**BcDNA:AT13707 (Uncharacterized protein, isoform E) in Drosophila melanogaster [A1Z8I8]**

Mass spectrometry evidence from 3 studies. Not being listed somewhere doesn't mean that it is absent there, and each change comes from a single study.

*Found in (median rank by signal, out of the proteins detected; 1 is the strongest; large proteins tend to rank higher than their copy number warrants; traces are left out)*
midgut  #760 of 2400 (1 study)

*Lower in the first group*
POLγ exonuclease-deficient mtDNA mutator vs tamas wild-type control, in fat body of third instar Drosophila melanogaster larvae: 3.2x (n=4)
Lsp2 knockdown vs control, in Drosophila melanogaster prepupae: 1.6x (n=6)